**WRKY transcription factor 1 (WRKY1), Arabidopsis thaliana [Q9SI37]**

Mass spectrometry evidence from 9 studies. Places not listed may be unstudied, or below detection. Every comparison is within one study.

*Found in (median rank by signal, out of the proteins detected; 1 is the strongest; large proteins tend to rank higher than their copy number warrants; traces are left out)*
- cell suspension culture [rank 1400 of 4800 (1 study)]
- whole plant [rank 4100 of 10000 (1 study)]
- seedling [rank 3500 of 6000 (2 studies, 2700 to 4300)]
- seed [rank 5000 of 7800 (1 study)]

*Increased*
- Cvi-0 vs Col-0, imbibed seeds, monosomal fraction, in seeds of Arabidopsis thaliana accession Cvi-0 vs seeds of Arabidopsis thaliana accession Col-0: 2.9x (n=3)
- Cvi-0 vs Col-0, imbibed seeds, polysomal fraction, in seeds of Arabidopsis thaliana accession Cvi-0 vs seeds of Arabidopsis thaliana accession Col-0: 3.4x (n=3)
- nitrogen starvation vs control with nitrogen, in Arabidopsis thaliana Col-0 plants: 2.5x (n=4)
- nitrogen starvation vs control with nitrogen, in atg5 knockout, in Arabidopsis thaliana plants: 3.4x (n=4)
- nitrogen starvation vs control with nitrogen, in atg7 knockout, in Arabidopsis thaliana plants: 3.4x (n=4)
- nitrogen starvation vs control with nitrogen, in atg8 nine-gene mutant, in Arabidopsis thaliana plants: 2.5x (n=4)

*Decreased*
- imbibed (48 h) vs freshly harvested seeds, polysomal fraction, in seeds of Arabidopsis thaliana accession Col-0: 5.7x (n=3)

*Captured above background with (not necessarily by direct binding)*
- ACINUSΔRSB-TurboID vs TurboID-YFP control, in streptavidin pull-downs from 10-day-old Arabidopsis thaliana seedlings: 2.7x (n=3)
- histone H2B-TurboID pull-down vs nuclear TurboID-YFP control, in biotin-labelled streptavidin pull-downs from transgenic Arabidopsis thaliana seedlings expressing nuclear TurboID-YFP: 4.3x (n=3)